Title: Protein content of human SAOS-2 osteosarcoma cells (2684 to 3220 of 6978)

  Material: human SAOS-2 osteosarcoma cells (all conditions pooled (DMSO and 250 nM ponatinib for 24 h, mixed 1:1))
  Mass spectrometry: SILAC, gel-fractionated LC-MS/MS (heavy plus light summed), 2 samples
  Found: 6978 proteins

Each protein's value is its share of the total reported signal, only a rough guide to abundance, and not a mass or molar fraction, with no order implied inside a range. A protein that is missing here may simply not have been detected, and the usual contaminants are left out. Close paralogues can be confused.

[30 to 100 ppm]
  AACS – Acetoacetyl-CoA synthetase
  ABCC4 – ATP-binding cassette sub-family C member 4
  ABCD1 – ATP-binding cassette sub-family D member 1
  ABR – Active breakpoint cluster region-related protein
  ABRAXAS2 – BRISC complex subunit Abraxas 2
  ACOT8 – Acyl-coenzyme A thioesterase 8
  ACOX3 – Peroxisomal acyl-coenzyme A oxidase 3
  ACSL4 – Long-chain-fatty-acid--CoA ligase 4
  ACTBL2 – Beta-actin-like protein 2
  ACTR10 – Actin-related protein 10
  ACYP2 – Acylphosphatase-2
  ADA – Adenosine deaminase
  ADISSP – Adipose-secreted signaling protein
  ADPGK – ADP-dependent glucokinase
  AGFG1 – Arf-GAP domain and FG repeat-containing protein 1
  AGO2 – Protein argonaute-2
  AK6 – Adenylate kinase isoenzyme 6
  AKAP1 – A-kinase anchor protein 1, mitochondrial
  AKAP11 – A-kinase anchor protein 11
  AKAP8L – A-kinase anchor protein 8-like
  AKT1S1 – Proline-rich AKT1 substrate 1
  ALDH6A1 – Methylmalonate-semialdehyde/malonate-semialdehyde dehydrogenase [acylating], mitochondrial
  ALG2 – Alpha-1,3/1,6-mannosyltransferase ALG2
  ALG5 – Dolichyl-phosphate beta-glucosyltransferase
  AMPH – Amphiphysin
  ANK1 – Ankyrin-1
  ANKRD17 – Ankyrin repeat domain-containing protein 17
  ANKRD28 – Serine/threonine-protein phosphatase 6 regulatory ankyrin repeat subunit A
  ANKRD44 – Serine/threonine-protein phosphatase 6 regulatory ankyrin repeat subunit B
  ANXA3 – Annexin A3
  ANXA4 – Annexin A4
  ARAP1 – Arf-GAP with Rho-GAP domain, ANK repeat and PH domain-containing protein 1
  ARHGEF40 – Rho guanine nucleotide exchange factor 40
  ARID1B – AT-rich interactive domain-containing protein 1B
  ARL2BP – ADP-ribosylation factor-like protein 2-binding protein
  ARMC8 – Armadillo repeat-containing protein 8
  ARMH3 – Armadillo-like helical domain-containing protein 3
  ASH2L – Set1/Ash2 histone methyltransferase complex subunit ASH2
  ASL – Argininosuccinate lyase
  ASPH – Aspartyl/asparaginyl beta-hydroxylase
  ATAD3B – ATPase family AAA domain-containing protein 3B
  ATP2C1 – Calcium-transporting ATPase type 2C member 1
  ATP5IF1 – ATPase inhibitor, mitochondrial
  ATP5MJ – ATP synthase F(0) complex subunit j, mitochondrial
  ATP6V0A1 – V-type proton ATPase 116 kDa subunit a 1
  ATP6V1D – V-type proton ATPase subunit D
  ATRAID – All-trans retinoic acid-induced differentiation factor
  ATXN2 – Ataxin-2
  B3GLCT – Beta-1,3-glucosyltransferase
  BABAM2 – BRISC and BRCA1-A complex member 2
  BCAP29 – B-cell receptor-associated protein 29
  BCL10 – B-cell lymphoma/leukemia 10
  BCS1L – Mitochondrial chaperone BCS1
  BOD1L1 – Biorientation of chromosomes in cell division protein 1-like 1
  BPHL – Serine hydrolase BPHL
  BTN2A1 – Butyrophilin subfamily 2 member A1
  BUB1B – Mitotic checkpoint serine/threonine-protein kinase BUB1 beta
  C2CD2 – C2 domain-containing protein 2
  C8orf82 – UPF0598 protein C8orf82
  CAMK1D – Calcium/calmodulin-dependent protein kinase type 1D
  CAMK4 – Calcium/calmodulin-dependent protein kinase type IV
  CASKIN2 – Caskin-2
  CASP7 – Caspase-7
  CBX5 – Chromobox protein homolog 5
  CCDC50 – Coiled-coil domain-containing protein 50
  CCZ1/CCZ1B – Vacuolar fusion protein CCZ1 homolog
  CDH2 – Cadherin-2
  CDK17 – Cyclin-dependent kinase 17
  CEMIP2 – Cell surface hyaluronidase CEMIP2
  CEP170 – Centrosomal protein of 170 kDa
  CGB2/CGB1 – Choriogonadotropin subunit beta variant 2
  CHAC2 – Glutathione-specific gamma-glutamylcyclotransferase 2
  CHAF1B – Chromatin assembly factor 1 subunit B
  CHD3 – Chromodomain-helicase-DNA-binding protein 3
  CHD8 – Chromodomain-helicase-DNA-binding protein 8
  CHMP3 – Charged multivesicular body protein 3
  CHMP5 – Charged multivesicular body protein 5
  CHPF – Chondroitin sulfate synthase 2
  CHTOP – Chromatin target of PRMT1 protein
  CIAO2B – Cytosolic iron-sulfur assembly component 2B
  CIT – Citron Rho-interacting kinase
  CKMT1A – Creatine kinase U-type, mitochondrial
  CLCC1 – Chloride channel CLIC-like protein 1
  CLIP2 – CAP-Gly domain-containing linker protein 2
  CNOT11 – CCR4-NOT transcription complex subunit 11
  COASY – Bifunctional coenzyme A synthase
  COG3 – Conserved oligomeric Golgi complex subunit 3
  COG5 – Conserved oligomeric Golgi complex subunit 5
  COL11A1 – Collagen alpha-1(XI) chain
  COMMD8 – COMM domain-containing protein 8
  COPS7B – COP9 signalosome complex subunit 7b
  COX5B – Cytochrome c oxidase subunit 5B, mitochondrial
  COX7A2 – Cytochrome c oxidase subunit 7A2, mitochondrial
  CPSF4 – Cleavage and polyadenylation specificity factor subunit 4
  CREG1 – Protein CREG1
  CSTF2 – Cleavage stimulation factor subunit 2
  CTNNAL1 – Alpha-catulin
  CTNNBL1 – Beta-catenin-like protein 1
  CTPS2 – CTP synthase 2
  CXorf38 – Uncharacterized protein CXorf38
  CYB5R4 – Cytochrome b5 reductase 4
  DCAF7 – DDB1- and CUL4-associated factor 7
  DCP1A – mRNA-decapping enzyme 1A
  DDHD1 – Phospholipase DDHD1
  DDX19A – ATP-dependent RNA helicase DDX19A
  DDX42 – ATP-dependent RNA helicase DDX42
  DEGS1 – Sphingolipid delta(4)-desaturase DES1
  DGKH – Diacylglycerol kinase eta
  DHX16 – Pre-mRNA-splicing factor ATP-dependent RNA helicase DHX16
  DHX57 – Putative ATP-dependent RNA helicase DHX57
  DIDO1 – Death-inducer obliterator 1
  DNAJB2 – DnaJ homolog subfamily B member 2
  DNAJC1 – DnaJ homolog subfamily C member 1
  DNAJC16 – DnaJ homolog subfamily C member 16
  DOCK1 – Dedicator of cytokinesis protein 1
  DPF2 – Zinc finger protein ubi-d4
  DVL2 – Segment polarity protein dishevelled homolog DVL-2
  DYNLL1 – Dynein light chain 1, cytoplasmic
  DYNLT3 – Dynein light chain Tctex-type 3
  EFR3A – Protein EFR3 homolog A
  EHBP1 – EH domain-binding protein 1
  EIPR1 – EARP and GARP complex-interacting protein 1
  ELMO2 – Engulfment and cell motility protein 2
  ELOVL5 – Very long chain fatty acid elongase 5
  EMC4 – ER membrane protein complex subunit 4
  ENDOG – Endonuclease G, mitochondrial
  ERGIC2 – Endoplasmic reticulum-Golgi intermediate compartment protein 2
  ETHE1 – Persulfide dioxygenase ETHE1, mitochondrial
  EXOC8 – Exocyst complex component 8
  EXOSC1 – Exosome complex component CSL4
  FAM234A – Protein FAM234A
  FAR1 – Fatty acyl-CoA reductase 1
  FARP1 – FERM, ARHGEF and pleckstrin domain-containing protein 1
  FASTKD2 – FAST kinase domain-containing protein 2, mitochondrial
  FBLIM1 – Filamin-binding LIM protein 1
  FBN1 – Fibrillin-1
  FDFT1 – Squalene synthase
  FECH – Ferrochelatase, mitochondrial
  FHL3 – Four and a half LIM domains protein 3
  FLII – Protein flightless-1 homolog
  FOXK1 – Forkhead box protein K1
  FOXRED1 – FAD-dependent oxidoreductase domain-containing protein 1
  FSTL1 – Follistatin-related protein 1
  GABPA – GA-binding protein alpha chain
  GATB – Glutamyl-tRNA(Gln) amidotransferase subunit B, mitochondrial
  GCC1 – GRIP and coiled-coil domain-containing protein 1
  GFM2 – Ribosome-releasing factor 2, mitochondrial
  GGA3 – ADP-ribosylation factor-binding protein GGA3
  GGCX – Vitamin K-dependent gamma-carboxylase
  GLTP – Glycolipid transfer protein
  GNL3L – Guanine nucleotide-binding protein-like 3-like protein
  GPC6 – Glypican-6
  GPN1 – GPN-loop GTPase 1
  GPX7 – Glutathione peroxidase 7
  GRAMD4 – GRAM domain-containing protein 4
  GRK2 – Beta-adrenergic receptor kinase 1
  GSK3B – Glycogen synthase kinase-3 beta
  GSTT1 – Glutathione S-transferase theta-1
  GTF2E1 – General transcription factor IIE subunit 1
  GUF1 – Translation factor GUF1, mitochondrial
  HACD2 – Very-long-chain (3R)-3-hydroxyacyl-CoA dehydratase 2
  HAX1 – HCLS1-associated protein X-1
  HDHD5 – Haloacid dehalogenase-like hydrolase domain-containing 5
  HEATR1 – HEAT repeat-containing protein 1
  HNRNPH2 – Heterogeneous nuclear ribonucleoprotein H2
  HSDL1 – Inactive hydroxysteroid dehydrogenase-like protein 1
  ICMT – Protein-S-isoprenylcysteine O-methyltransferase
  IER3IP1 – Immediate early response 3-interacting protein 1
  IMPA1 – Inositol monophosphatase 1
  INPP1 – Inositol polyphosphate 1-phosphatase
  INTS13 – Integrator complex subunit 13
  INTS5 – Integrator complex subunit 5
  IRAK1 – Interleukin-1 receptor-associated kinase 1
  IRF2BP1 – Interferon regulatory factor 2-binding protein 1
  IRF3 – Interferon regulatory factor 3
  ITGA1 – Integrin alpha-1
  ITGA4 – Integrin alpha-4
  ITM2B – Integral membrane protein 2B
  ITSN2 – Intersectin-2
  IWS1 – Protein IWS1 homolog
  JAK1 – Tyrosine-protein kinase JAK1
  KDELR1 – ER lumen protein-retaining receptor 1
  KDM3B – Lysine-specific demethylase 3B
  KIF13B – Kinesin-like protein KIF13B
  KIF14 – Kinesin-like protein KIF14
  KIF1B – Kinesin-like protein KIF1B
  KIF22 – Kinesin-like protein KIF22
  KIT – Mast/stem cell growth factor receptor Kit
  KRI1 – Protein KRI1 homolog
  KRR1 – KRR1 small subunit processome component homolog
  L2HGDH – L-2-hydroxyglutarate dehydrogenase, mitochondrial
  LAMTOR1 – Ragulator complex protein LAMTOR1
  LDAH – Lipid droplet-associated hydrolase
  LEO1 – RNA polymerase-associated protein LEO1
  LGALS3 – Galectin-3
  LIG1 – DNA ligase 1
  LIMD1 – LIM domain-containing protein 1
  LRRC57 – Leucine-rich repeat-containing protein 57
  LRRC8D – Volume-regulated anion channel subunit LRRC8D
  LRSAM1 – E3 ubiquitin-protein ligase LRSAM1
  LSM4 – U6 snRNA-associated Sm-like protein LSm4
  LSM8 – U6 snRNA-associated Sm-like protein LSm8
  LTV1 – Protein LTV1 homolog
  LUM – Lumican
  LYPLA1 – Acyl-protein thioesterase 1
  LZTS1 – Leucine zipper putative tumor suppressor 1
  MACROD1 – ADP-ribose glycohydrolase MACROD1
  MAD1L1 – Mitotic spindle assembly checkpoint protein MAD1
  MAGEB2 – Melanoma-associated antigen B2
  MAGOHB – Protein mago nashi homolog 2
  MAIP1 – m-AAA protease-interacting protein 1, mitochondrial
  MALT1 – Mucosa-associated lymphoid tissue lymphoma translocation protein 1
  MAN2B1 – Lysosomal alpha-mannosidase
  MARS2 – Methionine--tRNA ligase, mitochondrial
  MB21D2 – Nucleotidyltransferase MB21D2
  MBLAC2 – Acyl-coenzyme A thioesterase MBLAC2
  MCCC1 – Methylcrotonoyl-CoA carboxylase subunit alpha, mitochondrial
  MCFD2 – Multiple coagulation factor deficiency protein 2
  MED24 – Mediator of RNA polymerase II transcription subunit 24
  MEPCE – 7SK snRNA methylphosphate capping enzyme
  METAP1 – Methionine aminopeptidase 1
  METTL13 – eEF1A lysine and N-terminal methyltransferase
  MGME1 – Mitochondrial genome maintenance exonuclease 1
  MIGA1 – Mitoguardin 1
  MIPEP – Mitochondrial intermediate peptidase
  MORF4L1 – Mortality factor 4-like protein 1
  MPP2 – MAGUK p55 subfamily member 2
  MPV17 – Mitochondrial inner membrane protein Mpv17
  MRI1 – Methylthioribose-1-phosphate isomerase
  MRPL16 – Large ribosomal subunit protein uL16m
  MRPL18 – Large ribosomal subunit protein uL18m
  MRPL22 – Large ribosomal subunit protein uL22m
  MRPL27 – Large ribosomal subunit protein bL27m
  MRPS15 – Small ribosomal subunit protein uS15m
  MRPS18A – Large ribosomal subunit protein mL66
  MRPS22 – Small ribosomal subunit protein mS22
  MRPS31 – Small ribosomal subunit protein mS31
  MRPS6 – Small ribosomal subunit protein bS6m
  MRPS9 – Small ribosomal subunit protein uS9m
  MSI2 – RNA-binding protein Musashi homolog 2
  MSMO1 – Methylsterol monooxygenase 1
  MT-ATP6 – ATP synthase F(0) complex subunit a
  MT-ND4 – NADH-ubiquinone oxidoreductase chain 4
  MTCH1 – Mitochondrial carrier homolog 1
  MTERF1 – Transcription termination factor 1, mitochondrial
  MTMR1 – Phosphatidylinositol-3-phosphate phosphatase MTMR1
  MYL6B – Myosin light chain 6B
  NAA20 – N-alpha-acetyltransferase 20
  NCAPG2 – Condensin-2 complex subunit G2
  NCBP3 – Nuclear cap-binding protein subunit 3
  NCEH1 – Neutral cholesterol ester hydrolase 1
  NCOR2 – Nuclear receptor corepressor 2
  NCS1 – Neuronal calcium sensor 1
  NDRG3 – Protein NDRG3
  NDUFA7 – NADH dehydrogenase [ubiquinone] 1 alpha subcomplex subunit 7
  NDUFAF2 – NADH dehydrogenase [ubiquinone] 1 alpha subcomplex assembly factor 2
  NDUFAF4 – NADH dehydrogenase [ubiquinone] 1 alpha subcomplex assembly factor 4
  NDUFAF7 – Protein arginine methyltransferase NDUFAF7, mitochondrial
  NDUFB7 – NADH dehydrogenase [ubiquinone] 1 beta subcomplex subunit 7
  NDUFS4 – NADH dehydrogenase [ubiquinone] iron-sulfur protein 4, mitochondrial
  NDUFV3 – NADH dehydrogenase [ubiquinone] flavoprotein 3, mitochondrial
  NEURL4 – Neuralized-like protein 4
  NF2 – Merlin
  NGDN – Neuroguidin
  NIF3L1 – NIF3-like protein 1
  NKRF – NF-kappa-B-repressing factor
  NMT2 – Glycylpeptide N-tetradecanoyltransferase 2
  NOL11 – Nucleolar protein 11
  NPTN – Neuroplastin
  NUCKS1 – Nuclear ubiquitous casein and cyclin-dependent kinase substrate 1
  NUDT19 – Acyl-coenzyme A diphosphatase NUDT19
  NUP107 – Nuclear pore complex protein Nup107
  NUP35 – Nucleoporin NUP35
  OGFOD3 – 2-oxoglutarate and iron-dependent oxygenase domain-containing protein 3
  OGFRL1 – Opioid growth factor receptor-like protein 1
  ORC2 – Origin recognition complex subunit 2
  ORC5 – Origin recognition complex subunit 5
  OSBPL10 – Oxysterol-binding protein-related protein 10
  OSBPL5 – Oxysterol-binding protein-related protein 5
  OTULIN – Ubiquitin thioesterase otulin
  PACS1 – Phosphofurin acidic cluster sorting protein 1
  PAK1 – Serine/threonine-protein kinase PAK 1
  PALS1 – Protein PALS1
  PAM16 – Mitochondrial import inner membrane translocase subunit TIM16
  PARN – Poly(A)-specific ribonuclease PARN
  PAXX – Protein PAXX
  PCCB – Propionyl-CoA carboxylase beta chain, mitochondrial
  PCNP – PEST proteolytic signal-containing nuclear protein
  PCYOX1 – Prenylcysteine oxidase 1
  PDE12 – 2',5'-phosphodiesterase 12
  PDE4D – 3',5'-cyclic-AMP phosphodiesterase 4D
  PDE4DIP – Myomegalin
  PDP1 – [Pyruvate dehydrogenase [acetyl-transferring]]-phosphatase 1, mitochondrial
  PDPR – Pyruvate dehydrogenase phosphatase regulatory subunit, mitochondrial
  PFKFB2 – 6-phosphofructo-2-kinase/fructose-2,6-bisphosphatase 2
  PHF2 – Lysine-specific demethylase PHF2
  PHKB – Phosphorylase b kinase regulatory subunit beta
  PHLDB2 – Pleckstrin homology-like domain family B member 2
  PIGU – GPI-anchor transamidase component PIGU
  PIK3C3 – Phosphatidylinositol 3-kinase catalytic subunit type 3
  PIK3CD – Phosphatidylinositol 4,5-bisphosphate 3-kinase catalytic subunit delta isoform
  PIK3R1 – Phosphatidylinositol 3-kinase regulatory subunit alpha
  PIK3R4 – Phosphoinositide 3-kinase regulatory subunit 4
  PKN1 – Serine/threonine-protein kinase N1
  PLCB4 – 1-phosphatidylinositol 4,5-bisphosphate phosphodiesterase beta-4
  PNO1 – RNA-binding protein PNO1
  POLA2 – DNA polymerase alpha subunit B
  POLD2 – DNA polymerase delta subunit 2
  POLDIP2 – Polymerase delta-interacting protein 2
  POLR2C – DNA-directed RNA polymerase II subunit RPB3
  PPIH – Peptidyl-prolyl cis-trans isomerase H
  PPM1A – Protein phosphatase 1A
  PPP1CC – Serine/threonine-protein phosphatase PP1-gamma catalytic subunit
  PPP1R14B – Protein phosphatase 1 regulatory subunit 14B
  PPP1R21 – Protein phosphatase 1 regulatory subunit 21
  PPP2R1B – Serine/threonine-protein phosphatase 2A 65 kDa regulatory subunit A beta isoform
  PPP2R5E – Serine/threonine-protein phosphatase 2A 56 kDa regulatory subunit epsilon isoform
  PPP4R2 – Serine/threonine-protein phosphatase 4 regulatory subunit 2
  PQBP1 – Polyglutamine-binding protein 1
  PRKAB2 – 5'-AMP-activated protein kinase subunit beta-2
  PRKACB – cAMP-dependent protein kinase catalytic subunit beta
  PRKCE – Protein kinase C epsilon type
  PRKCI – Protein kinase C iota type
  PRUNE2 – Protein prune homolog 2
  PRXL2B – Prostamide/prostaglandin F synthase
  PSMG3 – Proteasome assembly chaperone 3
  PTMS – Parathymosin
  PURA – Transcriptional activator protein Pur-alpha
  PUS1 – Pseudouridylate synthase 1 homolog
  PXDNL – Probable oxidoreductase PXDNL
  QRSL1 – Glutamyl-tRNA(Gln) amidotransferase subunit A, mitochondrial
  QTRT1 – Queuine tRNA-ribosyltransferase catalytic subunit 1
  RAB5B – Ras-related protein Rab-5B
  RABEP2 – Rab GTPase-binding effector protein 2
  RABL3 – Rab-like protein 3
  RAC3 – Ras-related C3 botulinum toxin substrate 3
  RAF1 – RAF proto-oncogene serine/threonine-protein kinase
  RAP1A – Ras-related protein Rap-1A
  RARS2 – Probable arginine--tRNA ligase, mitochondrial
  RBBP5 – Retinoblastoma-binding protein 5
  RBM42 – RNA-binding protein 42
  RBPJ – Recombining binding protein suppressor of hairless
  RETSAT – All-trans-retinol 13,14-reductase
  REXO4 – RNA exonuclease 4
  RING1 – E3 ubiquitin-protein ligase RING1
  RIOX1 – Ribosomal oxygenase 1
  RNF114 – E3 ubiquitin-protein ligase RNF114
  RNF25 – E3 ubiquitin-protein ligase RNF25
  RPAP1 – RNA polymerase II-associated protein 1
  RPL11 – Large ribosomal subunit protein uL5
  RPL39P5/RPL39 – Putative ribosomal protein eL39-like 5
  RPRD1A – Regulation of nuclear pre-mRNA domain-containing protein 1A
  RPS27L – Ribosomal protein eS27-like
  RPTOR – Regulatory-associated protein of mTOR
  RUFY1 – RUN and FYVE domain-containing protein 1
  SAMD1 – Sterile alpha motif domain-containing protein 1
  SAMD4B – Protein Smaug homolog 2
  SART3 – Spliceosome associated factor 3, U4/U6 recycling protein
  SASS6 – Spindle assembly abnormal protein 6 homolog
  SATB2 – DNA-binding protein SATB2
  SBF1 – Myotubularin-related protein 5
  SCCPDH – Saccharopine dehydrogenase-like oxidoreductase
  SCFD2 – Sec1 family domain-containing protein 2
  SCRN2 – Secernin-2
  SDSL – Serine dehydratase-like
  SEC61G – Protein transport protein Sec61 subunit gamma
  SEPTIN6 – Septin-6
  SET – Protein SET
  SETDB1 – Histone-lysine N-methyltransferase SETDB1
  SF3B5 – Splicing factor 3B subunit 5
  SIN3A – Paired amphipathic helix protein Sin3a
  SIRPA – Tyrosine-protein phosphatase non-receptor type substrate 1
  SLC12A9 – Solute carrier family 12 member 9
  SLC25A10 – Mitochondrial dicarboxylate carrier
  SLC25A25 – Mitochondrial adenyl nucleotide antiporter SLC25A25
  SLC27A1 – Long-chain fatty acid transport protein 1
  SLC29A1 – Equilibrative nucleoside transporter 1
  SLC2A1 – Solute carrier family 2, facilitated glucose transporter member 1
  SLC33A1 – Acetyl-coenzyme A transporter 1
  SLC38A2 – Sodium-coupled neutral amino acid symporter 2
  SLC39A14 – Metal cation symporter ZIP14
  SLC39A7 – Zinc transporter SLC39A7
  SLFN11 – Schlafen family member 11
  SLX9 – Ribosome biogenesis protein SLX9 homolog
  SMAD2 – Mothers against decapentaplegic homolog 2
  SMG6 – Telomerase-binding protein EST1A
  SMG9 – Nonsense-mediated mRNA decay factor SMG9
  SNAP23 – Synaptosomal-associated protein 23
  SNAP29 – Synaptosomal-associated protein 29
  SNRPF – Small nuclear ribonucleoprotein F
  SPC24 – Kinetochore protein Spc24
  SPDL1 – Protein Spindly
  SPECC1 – Cytospin-B
  SPG7 – Mitochondrial inner membrane m-AAA protease component paraplegin
  SPTBN2 – Spectrin beta chain, non-erythrocytic 2
  SRRM1 – Serine/arginine repetitive matrix protein 1
  SRSF11 – Serine/arginine-rich splicing factor 11
  SRSF5 – Serine/arginine-rich splicing factor 5
  SRSF6 – Serine/arginine-rich splicing factor 6
  SRSF9 – Serine/arginine-rich splicing factor 9
  SSU72 – RNA polymerase II subunit A C-terminal domain phosphatase SSU72
  STAM2 – Signal transducing adapter molecule 2
  STAT6 – Signal transducer and activator of transcription 6
  STK10 – Serine/threonine-protein kinase 10
  STK11IP – Serine/threonine-protein kinase 11-interacting protein
  STK3 – Serine/threonine-protein kinase 3
  STK38 – Serine/threonine-protein kinase 38
  STXBP6 – Syntaxin-binding protein 6
  SUN1 – SUN domain-containing protein 1
  SUPT6H – Transcription elongation factor SPT6
  SUZ12 – Polycomb protein SUZ12
  TACC3 – Transforming acidic coiled-coil-containing protein 3
  TAF5 – Transcription initiation factor TFIID subunit 5
  TANC1 – Protein TANC1
  TAX1BP3 – Tax1-binding protein 3
  TBC1D10A – TBC1 domain family member 10A
  TBC1D10B – TBC1 domain family member 10B
  TBC1D24 – TBC1 domain family member 24
  TBCC – Tubulin-specific chaperone C
  TBCEL – Tubulin-specific chaperone cofactor E-like protein
  TBL2 – Transducin beta-like protein 2
  TBL3 – Transducin beta-like protein 3
  TELO2 – Telomere length regulation protein TEL2 homolog
  TEX264 – Testis-expressed protein 264
  THADA – tRNA (32-2'-O)-methyltransferase regulator THADA
  TIAL1 – Nucleolysin TIAR
  TIMM23/TIMM23B – Mitochondrial import inner membrane translocase subunit Tim23
  TM9SF1 – Transmembrane 9 superfamily member 1
  TMBIM6 – Bax inhibitor 1
  TMED1 – Transmembrane emp24 domain-containing protein 1
  TMEM104 – Transmembrane protein 104
  TMEM11 – Transmembrane protein 11, mitochondrial
  TMEM165 – Putative divalent cation/proton antiporter TMEM165
  TMEM167A – Protein kish-A
  TMEM201 – Transmembrane protein 201
  TMEM65 – Transmembrane protein 65
  TMEM70 – Transmembrane protein 70, mitochondrial
  TMEM87A – Transmembrane protein 87A
  TMSB10 – Thymosin beta-10
  TMX2 – Thioredoxin-related transmembrane protein 2
  TMX4 – Thioredoxin-related transmembrane protein 4
  TNS3 – Tensin-3
  TOMM5 – Mitochondrial import receptor subunit TOM5 homolog
  TOR1AIP2 – Torsin-1A-interacting protein 2
  TOR1B – Torsin-1B
  TP53RK – EKC/KEOPS complex subunit TP53RK
  TPBG – Trophoblast glycoprotein
  TRA2B – Transformer-2 protein homolog beta
  TRAM1 – Translocating chain-associated membrane protein 1
  TRAPPC1 – Trafficking protein particle complex subunit 1
  TRAPPC4 – Trafficking protein particle complex subunit 4
  TRIM16 – Tripartite motif-containing protein 16
  TRIM27 – Zinc finger protein RFP
  TRIM56 – E3 ubiquitin-protein ligase TRIM56
  TRIP11 – Thyroid receptor-interacting protein 11
  TRMT13 – tRNA:m(4)X modification enzyme TRM13 homolog
  TRPS1 – Zinc finger transcription factor Trps1
  TRUB1 – Pseudouridylate synthase TRUB1
  TTK – Dual specificity protein kinase TTK
  TUBB2B – Tubulin beta-2B chain
  TUT7 – Terminal uridylyltransferase 7
  UACA – Uveal autoantigen with coiled-coil domains and ankyrin repeats
  UBA5 – Ubiquitin-like modifier-activating enzyme 5
  UBE2G1 – Ubiquitin-conjugating enzyme E2 G1
  UBE2Q1 – Ubiquitin-conjugating enzyme E2 Q1
  UBE2R2 – Ubiquitin-conjugating enzyme E2 R2
  UBE2V2 – Ubiquitin-conjugating enzyme E2 variant 2
  UBFD1 – Ubiquitin domain-containing protein UBFD1
  UBL5 – Ubiquitin-like protein 5
  UBL7 – Ubiquitin-like protein 7
  UBR1 – E3 ubiquitin-protein ligase UBR1
  UCK2 – Uridine-cytidine kinase 2
  UCKL1 – Uridine-cytidine kinase-like 1
  UPF2 – Regulator of nonsense transcripts 2
  UQCC2 – Ubiquinol-cytochrome c reductase complex assembly factor 2
  UQCRH – Cytochrome b-c1 complex subunit 6, mitochondrial
  URB1 – Nucleolar pre-ribosomal-associated protein 1
  USP19 – Ubiquitin carboxyl-terminal hydrolase 19
  USP34 – Ubiquitin carboxyl-terminal hydrolase 34
  VAMP3 – Vesicle-associated membrane protein 3
  VAMP5 – Vesicle-associated membrane protein 5
  VCPIP1 – Deubiquitinating protein VCPIP1
  VIRMA – Protein virilizer homolog
  VMP1 – Vacuole membrane protein 1
  VPS13D – Intermembrane lipid transfer protein VPS13D
  VPS28 – Vacuolar protein sorting-associated protein 28 homolog
  VPS33A – Vacuolar protein sorting-associated protein 33A
  VPS37B – Vacuolar protein sorting-associated protein 37B
  VPS4A – Vacuolar protein sorting-associated protein 4A
  WBP4 – WW domain-binding protein 4
  WDR12 – Ribosome biogenesis protein WDR12
  WDR26 – WD repeat-containing protein 26
  WDR36 – WD repeat-containing protein 36
  WDR44 – WD repeat-containing protein 44
  WDR6 – tRNA (34-2'-O)-methyltransferase regulator WDR6
  WDR70 – WD repeat-containing protein 70
  WDR76 – WD repeat-containing protein 76
  WNK1 – Serine/threonine-protein kinase WNK1
  YARS2 – Tyrosine--tRNA ligase, mitochondrial
  YIF1A – Protein YIF1A
  YIPF5 – Protein YIPF5
  YTHDC2 – 3'-5' RNA helicase YTHDC2
  ZC3H18 – Zinc finger CCCH domain-containing protein 18
  ZC3HC1 – Zinc finger C3HC-type protein 1
  ZFR – Zinc finger RNA-binding protein
  ZNF281 – Zinc finger protein 281
  ZNHIT6 – Box C/D snoRNA protein 1
  ZZEF1 – Zinc finger ZZ-type and EF-hand domain-containing protein 1

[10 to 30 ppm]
  BLOC1S5 – Biogenesis of lysosome-related organelles complex 1 subunit 5
  C2orf49 – Ashwin
  CRYZL1 – Quinone oxidoreductase-like protein 1
  CSK – Tyrosine-protein kinase CSK
  CYRIA – CYFIP-related Rac1 interactor A
  DDX41 – Probable ATP-dependent RNA helicase DDX41
  EIF1AD – Probable RNA-binding protein EIF1AD
  GNL3 – Guanine nucleotide-binding protein-like 3
  GSK3A – Glycogen synthase kinase-3 alpha
  INA – Alpha-internexin
  MAPKAPK2 – MAP kinase-activated protein kinase 2
  MRPS5 – Small ribosomal subunit protein uS5m
  MYO1D – Unconventional myosin-Id
  NAA35 – N-alpha-acetyltransferase 35, NatC auxiliary subunit
  NDUFS6 – NADH dehydrogenase [ubiquinone] iron-sulfur protein 6, mitochondrial
  PARP4 – Protein mono-ADP-ribosyltransferase PARP4
  PBK – Lymphokine-activated killer T-cell-originated protein kinase
  PLXNB1 – Plexin-B1
  PTP4A2 – Protein tyrosine phosphatase type IVA 2
  RABGAP1L – Rab GTPase-activating protein 1-like
  RNASEH2C – Ribonuclease H2 subunit C
  SDHAF2 – Succinate dehydrogenase assembly factor 2, mitochondrial
  SLC5A6 – Sodium-dependent multivitamin transporter
  SNX5 – Sorting nexin-5
  SRPK1 – SRSF protein kinase 1
  STX5 – Syntaxin-5
  TIMMDC1 – Complex I assembly factor TIMMDC1, mitochondrial
  TPRKB – EKC/KEOPS complex subunit TPRKB
  ZWILCH – Protein zwilch homolog